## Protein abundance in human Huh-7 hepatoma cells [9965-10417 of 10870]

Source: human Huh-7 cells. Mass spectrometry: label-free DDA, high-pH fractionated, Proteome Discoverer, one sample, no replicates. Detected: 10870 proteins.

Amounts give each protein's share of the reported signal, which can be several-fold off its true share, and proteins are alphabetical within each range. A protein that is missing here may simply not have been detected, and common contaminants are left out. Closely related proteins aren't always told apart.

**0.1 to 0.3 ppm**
ABCB9 ABC-type oligopeptide transporter ABCB9
ACACB Acetyl-CoA carboxylase 2
ACCS 1-aminocyclopropane-1-carboxylate synthase-like protein 1
ADAM23 Disintegrin and metalloproteinase domain-containing protein 23
ADGRD1 Adhesion G-protein coupled receptor D1
ADGRG2 Adhesion G-protein coupled receptor G2
AGO4 Protein argonaute-4
AJM1 Apical junction component 1 homolog
AKAP7 A-kinase anchor protein 7 isoform gamma
ALDOB Fructose-bisphosphate aldolase B
ALPK2 Alpha-protein kinase 2
ANKRD33B Ankyrin repeat domain-containing protein 33B
ANKRD36C Ankyrin repeat domain-containing protein 36C
ANOS1 Anosmin-1
AOX1 Aldehyde oxidase
APBA1 Amyloid-beta A4 precursor protein-binding family A member 1
APBB1IP Amyloid beta A4 precursor protein-binding family B member 1-interacting protein
ARHGAP22 Rho GTPase-activating protein 22
ARHGAP25 Rho GTPase-activating protein 25
ARHGEF38 Rho guanine nucleotide exchange factor 38
ARL16 ADP-ribosylation factor-like protein 16
ARL4A ADP-ribosylation factor-like protein 4A
ARRDC2 Arrestin domain-containing protein 2
ARV1 Protein ARV1
ASB13 Ankyrin repeat and SOCS box protein 13
ASIC1 Acid-sensing ion channel 1
ATF3 Cyclic AMP-dependent transcription factor ATF-3
ATF7IP2 Activating transcription factor 7-interacting protein 2
ATMIN ATM interactor
ATPSCKMT ATP synthase subunit C lysine N-methyltransferase
ATXN7L1 Ataxin-7-like protein 1
B9D2 B9 domain-containing protein 2
BBS9 Protein PTHB1
BCO2 Carotenoid-cleaving dioxygenase, mitochondrial
BHLHE40 Class E basic helix-loop-helix protein 40
BMERB1 bMERB domain-containing protein 1
BORA Protein aurora borealis
BST1 ADP-ribosyl cyclase/cyclic ADP-ribose hydrolase 2
C12orf60 Uncharacterized protein C12orf60
C1orf21 Uncharacterized protein C1orf21
C2orf15 Uncharacterized protein C2orf15
C4orf33 UPF0462 protein C4orf33
CABLES2 CDK5 and ABL1 enzyme substrate 2
CACNA2D2 Voltage-dependent calcium channel subunit alpha-2/delta-2
CACNB3 Voltage-dependent L-type calcium channel subunit beta-3
CALHM2 Calcium homeostasis modulator protein 2
CCDC126 Coiled-coil domain-containing protein 126
CCDC167 Coiled-coil domain-containing protein 167
CCDC178 Coiled-coil domain-containing protein 178
CCDC28B Coiled-coil domain-containing protein 28B
CCDC68 Coiled-coil domain-containing protein 68
CCDC9B Coiled-coil domain-containing protein 9B
CCNF Cyclin-F
CCNI Cyclin-I
CCNQ Cyclin-Q
CCSAP Centriole, cilia and spindle-associated protein
CCSER1 Serine-rich coiled-coil domain-containing protein 1
CDC14A Dual specificity protein phosphatase CDC14A
CDHR5 Cadherin-related family member 5
CEP57L1 Centrosomal protein CEP57L1
CEP83 Centrosomal protein of 83 kDa
CGREF1 Cell growth regulator with EF hand domain protein 1
CILP2 Cartilage intermediate layer protein 2
CLDN23 Claudin-23
CLDN7 Claudin-7
CLEC2B C-type lectin domain family 2 member B
CLEC3B Tetranectin
CLN3 Battenin
CLUAP1 Clusterin-associated protein 1
COL19A1 Collagen alpha-1(XIX) chain
CPEB3 Cytoplasmic polyadenylation element-binding protein 3
CR2 Complement receptor type 2
CRLF1 Cytokine receptor-like factor 1
CRMP1 Dihydropyrimidinase-related protein 1
CRYBB1 Beta-crystallin B1
CSGALNACT2 Chondroitin sulfate N-acetylgalactosaminyltransferase 2
CSRNP2 Cysteine/serine-rich nuclear protein 2
CST7 Cystatin-F
CYBRD1 Plasma membrane ascorbate-dependent reductase CYBRD1
CYP4V2 Cytochrome P450 4V2
CYP7B1 Cytochrome P450 7B1
CYRIA CYFIP-related Rac1 interactor A
DAPP1 Dual adapter for phosphotyrosine and 3-phosphotyrosine and 3-phosphoinositide
DDIT3 DNA damage-inducible transcript 3 protein
DDX19B ATP-dependent RNA helicase DDX19B
DENND2C DENN domain-containing protein 2C
DISC1 Disrupted in schizophrenia 1 protein
DISP1 Protein dispatched homolog 1
DISP2 Protein dispatched homolog 2
DLX6 Homeobox protein DLX-6
DMRT1 Doublesex- and mab-3-related transcription factor 1
DOCK3 Dedicator of cytokinesis protein 3
DUSP1 Dual specificity protein phosphatase 1
DUSP10 Dual specificity protein phosphatase 10
DYRK1B Dual specificity tyrosine-phosphorylation-regulated kinase 1B
E2F7 Transcription factor E2F7
EAF2 ELL-associated factor 2
EDNRB Endothelin receptor type B
EFEMP1 EGF-containing fibulin-like extracellular matrix protein 1
EFNA1 Ephrin-A1
ELK1 ETS domain-containing protein Elk-1
ELOVL7 Very long chain fatty acid elongase 7
ENTPD7 Ectonucleoside triphosphate diphosphohydrolase 7
ENTREP3 Protein ENTREP3
EOLA2 Protein EOLA2
EPB41L4A Band 4.1-like protein 4A
EPHA1 Ephrin type-A receptor 1
EPHB6 Ephrin type-B receptor 6
EPN3 Epsin-3
EPOP Elongin BC and Polycomb repressive complex 2-associated protein
ERFE Erythroferrone
ETFBKMT Electron transfer flavoprotein beta subunit lysine methyltransferase
ETNK2 Ethanolamine kinase 2
FAAH2 Fatty-acid amide hydrolase 2
FAM110C Protein FAM110C
FAM124A Protein FAM124A
FAM131B Protein FAM131B
FAM43A Protein FAM43A
FAM53C Protein FAM53C
FAM83E Protein FAM83E
FANCC Fanconi anemia group C protein
FAT2 Protocadherin Fat 2
FBXL7 F-box/LRR-repeat protein 7
FBXO31 F-box only protein 31
FCHO1 F-BAR domain only protein 1
FHAD1 Forkhead-associated domain-containing protein 1
FICD Protein adenylyltransferase FICD
FNDC10 Fibronectin type III domain-containing protein 10
FOXF2 Forkhead box protein F2
FUT4 Alpha-(1,3)-fucosyltransferase 4
FUT6 4-galactosyl-N-acetylglucosaminide 3-alpha-L-fucosyltransferase FUT6
FUT9 4-galactosyl-N-acetylglucosaminide 3-alpha-L-fucosyltransferase 9
FZD1 Frizzled-1
FZD3 Frizzled-3
GABRA3 Gamma-aminobutyric acid receptor subunit alpha-3
GAL Galanin peptides
GALNTL6 Polypeptide N-acetylgalactosaminyltransferase-like 6
GASK1B Golgi-associated kinase 1B
GATA2 Endothelial transcription factor GATA-2
GEM GTP-binding protein GEM
GJA5 Gap junction alpha-5 protein
GLI4 Zinc finger protein GLI4
GLYATL2 Glycine N-acyltransferase-like protein 2
GNG2 Guanine nucleotide-binding protein G(I)/G(S)/G(O) subunit gamma-2
GPT Alanine aminotransferase 1
GRHL3 Grainyhead-like protein 3 homolog
GRIK2 Glutamate receptor ionotropic, kainate 2
GSDMB Gasdermin-B
GUCY1A2 Guanylate cyclase soluble subunit alpha-2
HAS2 Hyaluronan synthase 2
HEMK1 MTRF1L release factor glutamine methyltransferase
HES6 Transcription cofactor HES-6
HINFP Histone H4 transcription factor
HIPK1 Homeodomain-interacting protein kinase 1
HLA-DQB1 HLA class II histocompatibility antigen, DQ beta 1 chain
HOXA10 Homeobox protein Hox-A10
HOXB13 Homeobox protein Hox-B13
HOXB4 Homeobox protein Hox-B4
HOXC9 Homeobox protein Hox-C9
HRH1 Histamine H1 receptor
HSD17B14 L-fucose dehydrogenase
HTRA1 Serine protease HTRA1
ID2 DNA-binding protein inhibitor ID-2
IFFO1 Non-homologous end joining factor IFFO1
IGDCC3 Immunoglobulin superfamily DCC subclass member 3
IGFBP7 Insulin-like growth factor-binding protein 7
IGFN1 Immunoglobulin-like and fibronectin type III domain-containing protein 1
IHH Indian hedgehog protein
IKZF3 Zinc finger protein Aiolos
IMMP1L Mitochondrial inner membrane protease subunit 1
INTS6L Integrator complex subunit 6-like
ITGB7 Integrin beta-7
JAZF1 Juxtaposed with another zinc finger protein 1
JDP2 Jun dimerization protein 2
JMJD7 Bifunctional peptidase and (3S)-lysyl hydroxylase JMJD7
JRK Jerky protein homolog
KCTD2 BTB/POZ domain-containing protein KCTD2
KIAA1586 E3 SUMO-protein ligase KIAA1586
KIF21B Kinesin-like protein KIF21B
KIF27 Kinesin-like protein KIF27
KLF10 Krueppel-like factor 10
KLHL14 Kelch-like protein 14
KLK11 Kallikrein-11
KMT5A N-lysine methyltransferase KMT5A
KRBA1 Protein KRBA1
LACC1 Purine nucleoside phosphorylase LACC1
LDAF1 Lipid droplet assembly factor 1
LEPR Leptin receptor
LETM2 LETM1 domain-containing protein LETM2, mitochondrial
LGALS9 Galectin-9
LIMS4 LIM and senescent cell antigen-like-containing domain protein 4
LPIN3 Phosphatidate phosphatase LPIN3
LRRC75A Leucine-rich repeat-containing protein 75A
LRRK1 Leucine-rich repeat serine/threonine-protein kinase 1
LRRK2 Leucine-rich repeat serine/threonine-protein kinase 2
LSAMP Limbic system-associated membrane protein
MAGEA6 Melanoma-associated antigen 6
MANEAL Glycoprotein endo-alpha-1,2-mannosidase-like protein
MAP3K8 Mitogen-activated protein kinase kinase kinase 8
MAPK4 Mitogen-activated protein kinase 4
MBLAC1 Metallo-beta-lactamase domain-containing protein 1
METTL22 Methyltransferase-like protein 22
MIEF2 Mitochondrial dynamics protein MID49
MIPOL1 Mirror-image polydactyly gene 1 protein
MMP16 Matrix metalloproteinase-16
MNS1 Meiosis-specific nuclear structural protein 1
MPND MPN domain-containing protein
MRAS Ras-related protein M-Ras
MSANTD3 Myb/SANT-like DNA-binding domain-containing protein 3
MSX2 Homeobox protein MSX-2
MT1F Metallothionein-1F
MTCL3 Microtubule cross-linking factor 3
MTHFD2L Bifunctional methylenetetrahydrofolate dehydrogenase/cyclohydrolase 2, mitochondrial
MTUS2 Microtubule-associated tumor suppressor candidate 2
MUC12 Mucin-12
MUC16 Mucin-16
MYBPC3 Myosin-binding protein C, cardiac-type
MYPN Myopalladin
N4BP3 NEDD4-binding protein 3
NCF2 Neutrophil cytosol factor 2
NCKAP5 Nck-associated protein 5
NELL2 Protein kinase C-binding protein NELL2
NEURL3 E3 ubiquitin-protein ligase NEURL3
NFE2L1 Endoplasmic reticulum membrane sensor NFE2L1
NICN1 Nicolin-1
NLRP1 NACHT, LRR and PYD domains-containing protein 1
NMU Neuromedin-U
NR1H3 Oxysterols receptor LXR-alpha
NR1I2 Nuclear receptor subfamily 1 group I member 2
NR4A3 Nuclear receptor subfamily 4 group A member 3
NRGN Neurogranin
NSMF NMDA receptor synaptonuclear signaling and neuronal migration factor
NSUN7 Putative methyltransferase NSUN7
NTAQ1 Protein N-terminal glutamine amidohydrolase
NTN1 Netrin-1
OLFM2 Noelin-2
ORMDL1 ORM1-like protein 1
OSCP1 Protein OSCP1
OSGIN1 Oxidative stress-induced growth inhibitor 1
OXLD1 Oxidoreductase-like domain-containing protein 1
P2RX7 P2X purinoceptor 7
PABPC4L Polyadenylate-binding protein 4-like
PAPPA Pappalysin-1
PAX3 Paired box protein Pax-3
PCDHGB2 Protocadherin gamma-B2
PCLO Protein piccolo
PCMTD2 Protein-L-isoaspartate O-methyltransferase domain-containing protein 2
PCSK5 Proprotein convertase subtilisin/kexin type 5
PDE10A cAMP and cAMP-inhibited cGMP 3',5'-cyclic phosphodiesterase 10A
PDE7A High affinity 3',5'-cyclic-AMP phosphodiesterase 7A
PDE8B High affinity cAMP-specific and IBMX-insensitive 3',5'-cyclic phosphodiesterase 8B
PER3 Period circadian protein homolog 3
PEX11A Peroxisomal membrane protein 11A
PIK3IP1 Phosphoinositide-3-kinase-interacting protein 1
PKNOX2 Homeobox protein PKNOX2
PLA2G4F Cytosolic phospholipase A2 zeta
PLD6 Mitochondrial cardiolipin hydrolase
PLEKHG4B Pleckstrin homology domain-containing family G member 4B
PLEKHH1 Pleckstrin homology domain-containing family H member 1
PLK4 Serine/threonine-protein kinase PLK4
PLP1 Myelin proteolipid protein
PLTP Phospholipid transfer protein
PMEPA1 Protein TMEPAI
PPDPF Pancreatic progenitor cell differentiation and proliferation factor
PRKCH Protein kinase C eta type
PRKG2 cGMP-dependent protein kinase 2
PRMT2 Protein arginine N-methyltransferase 2
PROZ Vitamin K-dependent protein Z
PRRX2 Paired mesoderm homeobox protein 2
PRSS22 Brain-specific serine protease 4
PTCH1 Protein patched homolog 1
PTPRB Receptor-type tyrosine-protein phosphatase beta
PWWP3B PWWP domain-containing DNA repair factor 3B
RAB39B Ras-related protein Rab-39B
RAB3A Ras-related protein Rab-3A
RAD52 DNA repair protein RAD52 homolog
RAI2 Retinoic acid-induced protein 2
RALGPS1 Ras-specific guanine nucleotide-releasing factor RalGPS1
RARB Retinoic acid receptor beta
RASGRP2 RAS guanyl-releasing protein 2
RBM48 RNA-binding protein 48
RCBTB2 RCC1 and BTB domain-containing protein 2
REEP2 Receptor expression-enhancing protein 2
RFNG Beta-1,3-N-acetylglucosaminyltransferase radical fringe
RGMB Repulsive guidance molecule B
RGS1 Regulator of G-protein signaling 1
RGS7 Regulator of G-protein signaling 7
RHOQ Rho-related GTP-binding protein RhoQ
RIMS2 Regulating synaptic membrane exocytosis protein 2
RINL Ras and Rab interactor-like protein
RNF111 E3 ubiquitin-protein ligase Arkadia
RNF26 E3 ubiquitin-protein ligase RNF26
RNF39 RING finger protein 39
RNF43 E3 ubiquitin-protein ligase RNF43
RNFT2 E3 ubiquitin-protein ligase RNFT2
ROS1 Proto-oncogene tyrosine-protein kinase ROS
RRAGB Ras-related GTP-binding protein B
RRAGD Ras-related GTP-binding protein D
RUNX1T1 Protein CBFA2T1
RWDD3 RWD domain-containing protein 3
S1PR5 Sphingosine 1-phosphate receptor 5
SAGE1 Sarcoma antigen 1
SAMD11 Sterile alpha motif domain-containing protein 11
SAMD12 Sterile alpha motif domain-containing protein 12
SANBR SANT and BTB domain regulator of class switch recombination
SCAND1 SCAN domain-containing protein 1
SCD5 Stearoyl-CoA desaturase 5
SDHAF1 Succinate dehydrogenase assembly factor 1, mitochondrial
SEPTIN4 Septin-4
SGK2 Serine/threonine-protein kinase Sgk2
SGSM1 Small G protein signaling modulator 1
SH3TC2 SH3 domain and tetratricopeptide repeat-containing protein 2
SH3YL1 SH3 domain-containing YSC84-like protein 1
SHROOM4 Protein Shroom4
SIAH2 E3 ubiquitin-protein ligase SIAH2
SIX5 Homeobox protein SIX5
SLAMF7 SLAM family member 7
SLC10A3 P3 protein
SLC22A5 Organic cation/carnitine transporter 2
SLC25A37 Mitoferrin-1
SLC35A1 CMP-sialic acid transporter
SLC35E2B Solute carrier family 35 member E2B
SLC35F2 Solute carrier family 35 member F2
SLC45A4 Solute carrier family 45 member 4
SLC9A2 Sodium/hydrogen exchanger 2
SLC9A7 Sodium/hydrogen exchanger 7
SMIM26 Small integral membrane protein 26
SMIM29 Small integral membrane protein 29
SMOC1 SPARC-related modular calcium-binding protein 1
SMPD3 Sphingomyelin phosphodiesterase 3
SNAPC5 snRNA-activating protein complex subunit 5
SOX12 Transcription factor SOX-12
SP6 Transcription factor Sp6
SPATC1L Speriolin-like protein
SRGAP3 SLIT-ROBO Rho GTPase-activating protein 3
SRRD SRR1-like protein
SRSF12 Serine/arginine-rich splicing factor 12
SSBP3 Single-stranded DNA-binding protein 3
ST6GALNAC1 Alpha-N-acetylgalactosaminide alpha-2,6-sialyltransferase 1
ST7L Suppressor of tumorigenicity 7 protein-like
STAC SH3 and cysteine-rich domain-containing protein
STARD9 StAR-related lipid transfer protein 9
STC1 Stanniocalcin-1
STRA6 Receptor for retinol uptake STRA6
SUSD5 Sushi domain-containing protein 5
SYNC Syncoilin
SYNGR3 Synaptogyrin-3
SYTL3 Synaptotagmin-like protein 3
TAPBPL Tapasin-related protein
TCEAL8 Transcription elongation factor A protein-like 8
TEAD2 Transcriptional enhancer factor TEF-4
TESK1 Dual specificity testis-specific protein kinase 1
TET1 Methylcytosine dioxygenase TET1
TGIF2LX Homeobox protein TGIF2LX
THAP3 THAP domain-containing protein 3
THEMIS2 Protein THEMIS2
TIAM2 Rho guanine nucleotide exchange factor TIAM2
TIGD1 Tigger transposable element-derived protein 1
TIGD5 Tigger transposable element-derived protein 5
TMEM106A Transmembrane protein 106A
TMEM14C Transmembrane protein 14C
TMEM184A Transmembrane protein 184A
TMEM200A Transmembrane protein 200A
TMEM242 Transmembrane protein 242
TMEM35A Novel acetylcholine receptor chaperone
TMEM45A Transmembrane protein 45A
TMEM50B Transmembrane protein 50B
TMEM79 Transmembrane protein 79
TMOD2 Tropomodulin-2
TMTC2 Protein O-mannosyl-transferase TMTC2
TRABD2A Metalloprotease TIKI1
TRAF1 TNF receptor-associated factor 1
TRAF3IP1 TRAF3-interacting protein 1
TRIM39 E3 ubiquitin-protein ligase TRIM39
TRIM68 E3 ubiquitin-protein ligase TRIM68
TRIM7 E3 ubiquitin-protein ligase TRIM7
TRIM8 E3 ubiquitin-protein ligase TRIM8
TSHZ1 Teashirt homolog 1
TUB Tubby protein homolog
UBE2W Ubiquitin-conjugating enzyme E2 W
UGT2B17 UDP-glucuronosyltransferase 2B17
USB1 U6 snRNA phosphodiesterase 1
USP21 Ubiquitin carboxyl-terminal hydrolase 21
USP27X Ubiquitin carboxyl-terminal hydrolase 27
USP35 Ubiquitin carboxyl-terminal hydrolase 35
VAMP4 Vesicle-associated membrane protein 4
VDR Vitamin D3 receptor
VEGFC Vascular endothelial growth factor C
VEPH1 Ventricular zone-expressed PH domain-containing protein homolog 1
VSIG10 V-set and immunoglobulin domain-containing protein 10
VWA5B2 von Willebrand factor A domain-containing protein 5B2
WNT5B Protein Wnt-5b
WNT6 Protein Wnt-6
WNT7B Protein Wnt-7b
WTIP Wilms tumor protein 1-interacting protein
XBP1 X-box-binding protein 1
XDH Xanthine dehydrogenase/oxidase
XK Endoplasmic reticulum membrane adapter protein XK
ZBED3 Zinc finger BED domain-containing protein 3
ZBTB12 Zinc finger and BTB domain-containing protein 12
ZC3H12D Probable ribonuclease ZC3H12D
ZFP37 Zinc finger protein 37 homolog
ZFP90 Zinc finger protein 90 homolog
ZFX Zinc finger X-chromosomal protein
ZNF101 Zinc finger protein 101
ZNF112 Zinc finger protein 112
ZNF141 Zinc finger protein 141
ZNF174 Zinc finger protein 174
ZNF175 Zinc finger protein 175
ZNF181 Zinc finger protein 181
ZNF182 Zinc finger protein 182
ZNF20 Zinc finger protein 20
ZNF202 Zinc finger protein 202
ZNF234 Zinc finger protein 234
ZNF254 Zinc finger protein 254
ZNF256 Zinc finger protein 256
ZNF260 Zinc finger protein 260
ZNF276 Zinc finger protein 276
ZNF28 Zinc finger protein 28
ZNF286B Putative zinc finger protein 286B
ZNF329 Zinc finger protein 329
ZNF33A Zinc finger protein 33A
ZNF341 Zinc finger protein 341
ZNF354A Zinc finger protein 354A
ZNF398 Zinc finger protein 398
ZNF419 Zinc finger protein 419
ZNF423 Zinc finger protein 423
ZNF441 Zinc finger protein 441
ZNF468 Zinc finger protein 468
ZNF480 Zinc finger protein 480
ZNF484 Zinc finger protein 484
ZNF486 Zinc finger protein 486
ZNF490 Zinc finger protein 490
ZNF501 Zinc finger protein 501
ZNF502 Zinc finger protein 502
ZNF510 Zinc finger protein 510
ZNF513 Zinc finger protein 513
ZNF525 Zinc finger protein 525
ZNF536 Zinc finger protein 536
ZNF548 Zinc finger protein 548
ZNF565 Zinc finger protein 565
ZNF607 Zinc finger protein 607
ZNF611 Zinc finger protein 611
ZNF660 Zinc finger protein 660
ZNF684 Zinc finger protein 684
ZNF714 Zinc finger protein 714
ZNF750 Zinc finger protein 750
ZNF761 Zinc finger protein 761
ZNF77 Zinc finger protein 77
ZNF780A Zinc finger protein 780A
ZNF792 Zinc finger protein 792
ZSCAN22 Zinc finger and SCAN domain-containing protein 22
ZSCAN31 Zinc finger and SCAN domain-containing protein 31